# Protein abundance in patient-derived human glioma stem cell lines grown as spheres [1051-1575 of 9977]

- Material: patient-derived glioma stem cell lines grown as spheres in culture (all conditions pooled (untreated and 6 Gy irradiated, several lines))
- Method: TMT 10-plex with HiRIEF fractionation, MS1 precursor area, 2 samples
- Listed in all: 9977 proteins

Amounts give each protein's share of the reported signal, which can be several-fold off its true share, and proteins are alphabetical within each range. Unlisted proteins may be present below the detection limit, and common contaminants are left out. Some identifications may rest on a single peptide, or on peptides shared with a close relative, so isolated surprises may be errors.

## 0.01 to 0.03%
- ABCD3
- ABCF2
- ACAA1
- ACADM
- ACLY
- ACOT13
- ACTR1A
- ADA
- ADGRG1
- ADI1
- ADK
- ADNP
- ADPRS
- ADSL
- AFG3L2
- AGK
- AGPS
- AGT
- AIF1L
- AIMP1
- AIP
- AK3
- AKR1A1
- ALCAM
- ALDH1B1
- ALDH7A1
- ANO10
- ANXA11
- AP1G1
- AP2A2
- AP2B1
- AP3B1
- APEH
- ARF5
- ARGLU1
- ARID4B
- ARMC9
- ASIC1
- ASPH
- ATP1A2
- ATP1B1
- ATP1B3
- ATP5IF1
- ATP5MC1
- ATP5PF
- ATP6V0D1
- ATP6V1F
- ATXN10
- AURKB
- BAX
- BCAP29
- BCR
- BHMT
- BTN2A1
- C7orf25
- CAB39
- CAD
- CALD1
- CAP1
- CAPG
- CAPN2
- CARMIL1
- CASP3
- CCAR1
- CCDC47
- CCDC6
- CCNB1
- CD63
- CD9
- CDK5
- CDK6
- CDS2
- CDV3
- CEP350
- CFL2
- CGN
- CHD7
- CHMP2B
- CHORDC1
- CIT
- CMBL
- COL6A3
- COPE
- COPG1
- COPS3
- COPS4
- COPS5
- COPZ1
- CORO1A
- CORO7
- COX5A
- COX6B1
- CPSF6
- CPSF7
- CRAT
- CREBBP
- CRK
- CRKL
- CRYBG1
- CSK
- CSPG4
- CTNNAL1
- CTPS1
- CTSA
- CUL1
- CUL3
- CUL4B
- CUTA
- CYB5A
- CYC1
- CYFIP1
- CYP51A1
- CZIB
- DAD1
- DAP3
- DDAH2
- DDRGK1
- DDT
- DDX23
- DDX39B
- DDX42
- DIABLO
- DIAPH1
- DIS3
- DLAT
- DNAAF10
- DNAJC13
- DNAJC5
- DOCK11
- DPF2
- DPYSL4
- DRG1
- DST
- DTD1
- DTYMK
- DYNC1LI2
- ECI2
- ECPAS
- EDC4
- EEA1
- EHD1
- EHD2
- EIF2AK2
- EIF2B1
- EIF3H
- EIF5
- EIF5B
- EIF6
- EMILIN2
- ENOPH1
- ENTPD5
- ENY2
- EPHB4
- EPHX1
- ERCC3
- ERCC6L
- ERGIC1
- ERLIN2
- EXOC4
- EXOC6
- EXOSC10
- FABP5
- FADD
- FAM120A
- FAM204A
- FAM3C
- FERMT2
- FKBP2
- FKBP5
- FKBP8
- FLNC
- FNDC3A
- FRYL
- FTSJ3
- GBE1
- GFM1
- GFPT1
- GGCT
- GGH
- GIGYF2
- GLG1
- GMFB
- GNG12
- GNL1
- GNPDA1
- GNS
- GOLGA4
- GPC1
- GPM6A
- GPS1
- GPX4
- GRB2
- GSS
- GSTK1
- GSTM3
- GTF2F1
- GTPBP4
- H1-4
- H2AZ1
- HDGFL2
- HINT2
- HIP1
- HIP1R
- HLA-G
- HMBS
- HMGA2
- HMGCS2
- HNRNPC
- HNRNPLL
- HSD17B4
- HSDL2
- HTATSF1
- IARS2
- IDH3A
- IDI1
- IFRD1
- IGFBP2
- IK
- INO80B
- IPO8
- ITPA
- KIF2A
- KIF4A
- KRAS
- KRT18
- KRT8
- LAMC1
- LARP1
- LGALS3BP
- LMAN1
- LNPK
- LRP1
- LRRC47
- LSAMP
- LSM2
- LSM8
- LSS
- LUC7L
- MAGED2
- MAP1LC3B
- MAP2K1
- MAP2K2
- MAPKAPK2
- MARS1
- MBIP
- MCAM
- MCEE
- MESD
- METAP2
- MOGS
- MPST
- MRC2
- MRE11
- MRPL2
- MRPS17
- MRPS22
- MRPS31
- MRPS5
- MSH2
- MT-CO2
- MTAP
- MTCL2
- MTCL3
- MTR
- MTREX
- MVP
- MYBBP1A
- MYCBP2
- MYOF
- NAA10
- NAA15
- NAA50
- NAE1
- NAT10
- NAXE
- NCAPH
- NCBP1
- NCKAP1
- NCOR2
- NDC80
- NDUFA4
- NDUFS1
- NDUFS4
- NDUFS6
- NEDD8
- NEMF
- NF2
- NHERF1
- NIBAN2
- NIFK
- NIT2
- NLN
- NOA1
- NOP2
- NPC2
- NRBP1
- NSDHL
- NSL1
- NT5E
- NUCB2
- NUDT21
- NUFIP2
- NUP133
- NUP205
- NUP210
- OAT
- OCIAD1
- OPA1
- OSBP
- OXCT1
- OXSR1
- P4HA1
- PAFAH1B2
- PALM2AKAP2
- PATZ1
- PBDC1
- PCMT1
- PDLIM4
- PFAS
- PFDN4
- PFKL
- PGAM5
- PIAS4
- PIGS
- PIK3R4
- PIN4
- PIR
- PITPNB
- PITRM1
- PKD2
- PLAA
- PLEKHA5
- PLEKHG2
- PLOD2
- PLOD3
- PLP2
- PMPCB
- PNN
- PNP
- POLE3
- POLR2B
- PPA2
- PPID
- PPIH
- PPIL1
- PPP1CA
- PPP1R12A
- PPP1R18
- PPP1R21
- PPP1R7
- PPP2CA
- PPP2R2A
- PPT1
- PRCP
- PRKAR1A
- PRKCI
- PRPF6
- PRRC2A
- PRRC2C
- PRXL2A
- PSMB6
- PSMD12
- PSMD5
- PSMD7
- PSME4
- PTGR2
- PTK2
- PTPN1
- PTPN23
- PXN
- QDPR
- RABEP1
- RAD23B
- RAI14
- RANBP2
- RANGAP1
- RAP1B
- RBM12
- RBM27
- RBM3
- RBM34
- RBM39
- RBSN
- RCC1
- RDH11
- RFC2
- RHEB
- RIPOR1
- RMDN1
- RNASEH2B
- RNF20
- ROCK2
- RPA3
- RPF2
- RPL10
- RPL31
- RPL36AL
- RPL7L1
- RPRD1B
- RPS12
- RPS5
- RPTOR
- RPUSD2
- RSU1
- RTN1
- S100A13
- SAFB2
- SAR1A
- SART1
- SART3
- SCD
- SCD5
- SCRN2
- SDHA
- SEC24C
- SEC61A1
- SEPTIN3
- SEPTIN8
- SF3A2
- SF3A3
- SF3B4
- SFT2D2
- SFXN3
- SH3GLB1
- SKIC3
- SLC16A1
- SLC1A3
- SLC25A1
- SLC25A13
- SLC2A1
- SLC30A1
- SLC30A5
- SLIRP
- SMC1A
- SMC2
- SMC3
- SMU1
- SNRNP40
- SNRPB2
- SNW1
- SNX1
- SNX12
- SNX2
- SNX3
- SNX5
- SPARC
- SPCS2
- SPTBN2
- SRP68
- SRP9
- SRPRB
- SRRM1
- SRRT
- SRSF4
- SRSF6
- STAT1
- STMN2
- STT3B
- SUCLG2
- SUGP2
- SUMO1
- SUMO3
- SYNE3
- TATDN1
- TBCD
- TBRG4
- TGFBI
- TMED5
- TMED9
- TMEM109
- TMEM33
- TMOD3
- TMX3
- TNKS1BP1
- TNPO1
- TNPO3
- TNRC18
- TOMM22
- TOMM40
- TOP2A
- TOP3B
- TP53BP1
- TP53I11
- TPD52
- TPM1
- TPP2
- TRAF2
- TRAPPC3
- TRIM16
- TSG101
- TSPO
- TST
- TUBA4B
- TUBB4A
- TXLNA
- TYMS
- U2SURP
- UBE2D3
- UBE2O
- UBE2V2
- UBLCP1
- UBQLN1
- UBQLN2
- UBQLN4
- UBR4
- UBXN7
- UFM1
- UGDH
- UHRF1
- UMPS
- UQCR10
- UQCRFS1
- USO1
- USP10
- USP39
- USP7
- VPS26A
- VPS35L
- VPS53
- VRK1
- WDR18
- YTHDF2
- ZMYND11
- ZNG1C
- ZZEF1